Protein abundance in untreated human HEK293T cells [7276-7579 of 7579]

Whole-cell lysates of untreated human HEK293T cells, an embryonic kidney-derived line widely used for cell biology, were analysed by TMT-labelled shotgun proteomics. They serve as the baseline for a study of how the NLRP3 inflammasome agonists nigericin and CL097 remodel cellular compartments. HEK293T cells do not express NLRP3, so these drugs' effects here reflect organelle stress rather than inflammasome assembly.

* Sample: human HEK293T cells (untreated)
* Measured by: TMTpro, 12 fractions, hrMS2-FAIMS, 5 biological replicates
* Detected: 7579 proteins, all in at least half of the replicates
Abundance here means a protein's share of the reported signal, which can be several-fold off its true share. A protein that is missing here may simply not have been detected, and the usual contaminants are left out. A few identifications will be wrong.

7276. LTO1; 2.9 ppm
7277. USPL1; 2.9 ppm
7278. ACOX3; 2.9 ppm
7279. COP1; 2.9 ppm
7280. CDCA7; 2.9 ppm
7281. CLTCL1; 2.9 ppm
7282. KLHDC10; 2.9 ppm
7283. TNS3; 2.9 ppm
7284. ZNF101; 2.9 ppm
7285. SLC41A3; 2.9 ppm
7286. STON2; 2.9 ppm
7287. ADAM15; 2.9 ppm
7288. ZNF341; 2.9 ppm
7289. EPB41L4B; 2.9 ppm
7290. CNTN1; 2.9 ppm
7291. TMEM65; 2.8 ppm
7292. IQCC; 2.8 ppm
7293. LCORL; 2.8 ppm
7294. SLC25A21; 2.8 ppm
7295. PDCD7; 2.8 ppm
7296. PXDN; 2.8 ppm
7297. USP30; 2.8 ppm
7298. WIPI2; 2.8 ppm
7299. ADAM22; 2.8 ppm
7300. PRAG1; 2.8 ppm
7301. ABCA3; 2.8 ppm
7302. UNC5B; 2.8 ppm
7303. RSPRY1; 2.8 ppm
7304. ABHD3; 2.7 ppm
7305. RUNDC3B; 2.7 ppm
7306. TPGS1; 2.7 ppm
7307. ICOSLG; 2.7 ppm
7308. ZNF343; 2.7 ppm
7309. RAB33B; 2.7 ppm
7310. ORMDL1; 2.7 ppm
7311. GAS8; 2.7 ppm
7312. GLMP; 2.7 ppm
7313. MAPKAPK5; 2.7 ppm
7314. ZNF250; 2.7 ppm
7315. MAP3K1; 2.7 ppm
7316. KLHDC8B; 2.7 ppm
7317. RFLNB; 2.7 ppm
7318. YDJC; 2.7 ppm
7319. ZNF512B; 2.7 ppm
7320. ADCY6; 2.7 ppm
7321. MTERF1; 2.6 ppm
7322. SPNS1; 2.6 ppm
7323. NDFIP2; 2.6 ppm
7324. SLC20A2; 2.6 ppm
7325. ELOF1; 2.6 ppm
7326. LRRC8D; 2.6 ppm
7327. EIF4EBP1; 2.6 ppm
7328. TM7SF3; 2.6 ppm
7329. CA5B; 2.6 ppm
7330. PIGK; 2.6 ppm
7331. DYNLT1; 2.6 ppm
7332. ABAT; 2.6 ppm
7333. AMACR; 2.5 ppm
7334. ARHGEF16; 2.5 ppm
7335. KIAA1549; 2.5 ppm
7336. NFKBIE; 2.5 ppm
7337. ZBTB41; 2.5 ppm
7338. NBEAL1; 2.5 ppm
7339. ARHGAP8; 2.5 ppm
7340. ATXN7L3B; 2.5 ppm
7341. GAS2L3; 2.5 ppm
7342. NUDT8; 2.5 ppm
7343. ZNF460; 2.5 ppm
7344. CACNB2; 2.5 ppm
7345. CLDN12; 2.5 ppm
7346. HMGXB3; 2.5 ppm
7347. SYK; 2.5 ppm
7348. CINP; 2.5 ppm
7349. ZNF888; 2.5 ppm
7350. PLD2; 2.5 ppm
7351. PITPNC1; 2.5 ppm
7352. FANCB; 2.4 ppm
7353. PITPNM1; 2.4 ppm
7354. COLGALT2; 2.4 ppm
7355. DIPK1A; 2.4 ppm
7356. PIK3AP1; 2.4 ppm
7357. SLC9A8; 2.4 ppm
7358. TMEM245; 2.4 ppm
7359. NUDT16; 2.4 ppm
7360. PACRGL; 2.4 ppm
7361. CCDC71; 2.4 ppm
7362. TMED3; 2.4 ppm
7363. SYN3; 2.4 ppm
7364. SRGAP3; 2.4 ppm
7365. RASSF2; 2.4 ppm
7366. FBXL17; 2.4 ppm
7367. CCSER2; 2.4 ppm
7368. ZNF511; 2.4 ppm
7369. CSNK1G1; 2.4 ppm
7370. PPTC7; 2.4 ppm
7371. ZNF282; 2.4 ppm
7372. E2F6; 2.3 ppm
7373. SLC30A9; 2.3 ppm
7374. GRAMD4; 2.3 ppm
7375. PLSCR1; 2.3 ppm
7376. GAS1; 2.3 ppm
7377. CAPN15; 2.3 ppm
7378. SBF2; 2.3 ppm
7379. MAPK8IP1; 2.3 ppm
7380. USP45; 2.3 ppm
7381. ZNF423; 2.3 ppm
7382. MTFR1; 2.3 ppm
7383. TTC39A; 2.3 ppm
7384. CHSY3; 2.3 ppm
7385. ADGRL1; 2.2 ppm
7386. PROS1; 2.2 ppm
7387. MACO1; 2.2 ppm
7388. ZC3H6; 2.2 ppm
7389. GSDME; 2.2 ppm
7390. ART5; 2.2 ppm
7391. RTL10; 2.2 ppm
7392. FAM110B; 2.2 ppm
7393. LRIG1; 2.2 ppm
7394. UQCR10; 2.2 ppm
7395. GPRC5C; 2.2 ppm
7396. CERS6; 2.2 ppm
7397. GET1; 2.2 ppm
7398. TAPT1; 2.2 ppm
7399. RHPN1; 2.2 ppm
7400. POMT1; 2.2 ppm
7401. ZBTB24; 2.1 ppm
7402. YIPF5; 2.1 ppm
7403. RBAK; 2.1 ppm
7404. SPIDR; 2.1 ppm
7405. GPRIN3; 2.1 ppm
7406. MRC2; 2.1 ppm
7407. ARHGAP28; 2.1 ppm
7408. TUBB4A; 2.1 ppm
7409. DNAJC16; 2.1 ppm
7410. THEMIS2; 2 ppm
7411. FGD6; 2 ppm
7412. TINF2; 2 ppm
7413. TRPM3; 2 ppm
7414. AMOTL2; 2 ppm
7415. APPBP2; 2 ppm
7416. LCA5; 2 ppm
7417. RASSF7; 2 ppm
7418. SVBP; 2 ppm
7419. B4GAT1; 2 ppm
7420. ABHD5; 2 ppm
7421. ATXN7L2; 2 ppm
7422. NPRL3; 2 ppm
7423. CGNL1; 2 ppm
7424. GPN3; 2 ppm
7425. HOXC13; 2 ppm
7426. SETD1B; 2 ppm
7427. ZNF654; 1.9 ppm
7428. GGT7; 1.9 ppm
7429. RUNX1; 1.9 ppm
7430. ZNF398; 1.9 ppm
7431. BSN; 1.9 ppm
7432. ARHGAP22; 1.9 ppm
7433. ADCY9; 1.9 ppm
7434. C2CD2L; 1.9 ppm
7435. ROBO3; 1.9 ppm
7436. FAM53C; 1.9 ppm
7437. SERINC1; 1.9 ppm
7438. SEMA6A; 1.9 ppm
7439. TMEM160; 1.9 ppm
7440. UBA52; 1.9 ppm
7441. FADS2; 1.9 ppm
7442. PDE3B; 1.8 ppm
7443. PVR; 1.8 ppm
7444. CTTNBP2; 1.8 ppm
7445. C8orf76; 1.8 ppm
7446. PYGM; 1.8 ppm
7447. TMEM183BP; 1.8 ppm
7448. DHDDS; 1.8 ppm
7449. ZNF407; 1.8 ppm
7450. NEIL2; 1.8 ppm
7451. TMEM67; 1.8 ppm
7452. STRADA; 1.8 ppm
7453. EYA1; 1.8 ppm
7454. RGS12; 1.8 ppm
7455. F10; 1.8 ppm
7456. CTC1; 1.8 ppm
7457. MLX; 1.7 ppm
7458. NOTCH3; 1.7 ppm
7459. PPARGC1B; 1.7 ppm
7460. WWC2; 1.7 ppm
7461. MARCHF6; 1.7 ppm
7462. CUL9; 1.7 ppm
7463. TMEM131L; 1.7 ppm
7464. DEPTOR; 1.7 ppm
7465. PNKD; 1.7 ppm
7466. NR6A1; 1.7 ppm
7467. LMO4; 1.7 ppm
7468. ERRFI1; 1.7 ppm
7469. ZFTA; 1.7 ppm
7470. BEND4; 1.7 ppm
7471. CSPG5; 1.6 ppm
7472. ZNF286B; 1.6 ppm
7473. MBNL3; 1.6 ppm
7474. PLEKHH3; 1.6 ppm
7475. VKORC1; 1.6 ppm
7476. MEGF9; 1.6 ppm
7477. FCSK; 1.6 ppm
7478. MDM4; 1.6 ppm
7479. ZNF212; 1.6 ppm
7480. STARD13; 1.6 ppm
7481. ADAMTS1; 1.5 ppm
7482. B3GALT6; 1.5 ppm
7483. ITGA4; 1.5 ppm
7484. TRPM4; 1.5 ppm
7485. PIK3C2B; 1.5 ppm
7486. NID2; 1.5 ppm
7487. POU4F1; 1.5 ppm
7488. B4GALT5; 1.5 ppm
7489. TTMP; 1.5 ppm
7490. PHYHD1; 1.5 ppm
7491. SDF2; 1.5 ppm
7492. DTX2; 1.5 ppm
7493. RNF19B; 1.5 ppm
7494. TLNRD1; 1.5 ppm
7495. PAX9; 1.5 ppm
7496. PLCB4; 1.5 ppm
7497. SOX12; 1.4 ppm
7498. GATA4; 1.4 ppm
7499. CNTNAP2; 1.4 ppm
7500. TAF9B; 1.4 ppm
7501. ABHD4; 1.4 ppm
7502. RASEF; 1.4 ppm
7503. KLHL25; 1.4 ppm
7504. KMT5B; 1.4 ppm
7505. SPG11; 1.4 ppm
7506. KLHL24; 1.4 ppm
7507. CCDC181; 1.4 ppm
7508. IFNAR1; 1.4 ppm
7509. CAPN5; 1.4 ppm
7510. CABLES2; 1.4 ppm
7511. PIK3CA; 1.4 ppm
7512. ZNF414; 1.3 ppm
7513. ULK1; 1.3 ppm
7514. PTPRJ; 1.3 ppm
7515. CUEDC1; 1.3 ppm
7516. PLXNA2; 1.3 ppm
7517. UBXN8; 1.3 ppm
7518. MYO10; 1.3 ppm
7519. MANEA; 1.3 ppm
7520. HSPA1L; 1.3 ppm
7521. MT-ATP8; 1.3 ppm
7522. FAM151B; 1.3 ppm
7523. SLC26A11; 1.2 ppm
7524. JADE2; 1.2 ppm
7525. ST3GAL4; 1.2 ppm
7526. SLC12A7; 1.2 ppm
7527. SHANK3; 1.2 ppm
7528. UGGT2; 1.2 ppm
7529. TP53I11; 1.2 ppm
7530. NPHP4; 1.2 ppm
7531. MEF2A; 1.2 ppm
7532. SEMA4C; 1.2 ppm
7533. MT-ND3; 1.2 ppm
7534. PRR5; 1.2 ppm
7535. ST6GALNAC3; 1.2 ppm
7536. DENND5A; 1.2 ppm
7537. PIGU; 1.2 ppm
7538. CA3; 1.2 ppm
7539. AP4S1; 1.2 ppm
7540. IFT140; 1.1 ppm
7541. SGO2; 1.1 ppm
7542. FMNL3; 1.1 ppm
7543. EIF4EBP2; 1.1 ppm
7544. IPP; 1.1 ppm
7545. APOBEC3B; 1.1 ppm
7546. MARCHF5; 1.1 ppm
7547. CRCP; 1 ppm
7548. PKMYT1; 1 ppm
7549. CENATAC; 1 ppm
7550. PGBD5; 0.97 ppm
7551. TGFBR1; 0.97 ppm
7552. ZNF839; 0.97 ppm
7553. SMAD3; 0.93 ppm
7554. TCF7L1; 0.93 ppm
7555. TRIM8; 0.92 ppm
7556. HPS1; 0.85 ppm
7557. SLC5A6; 0.81 ppm
7558. ATP8B2; 0.8 ppm
7559. HIPK1; 0.8 ppm
7560. DHX32; 0.79 ppm
7561. FRS2; 0.79 ppm
7562. TRIM45; 0.78 ppm
7563. TEAD4; 0.77 ppm
7564. PABPN1; 0.75 ppm
7565. TGFBR2; 0.67 ppm
7566. PEX11B; 0.65 ppm
7567. CERK; 0.62 ppm
7568. ATXN1; 0.54 ppm
7569. ZDHHC18; 0.54 ppm
7570. STOX2; 0.52 ppm
7571. ZNF322; 0.51 ppm
7572. STK32C; 0.5 ppm
7573. CHFR; 0.48 ppm
7574. SEMA4D; 0.38 ppm
7575. TMEM131; 0.35 ppm
7576. FAM168B; 0.29 ppm
7577. PSMB11; 0.28 ppm, found in 4 of 5
7578. TPCN1; 0.27 ppm
7579. TSPAN10; 0.26 ppm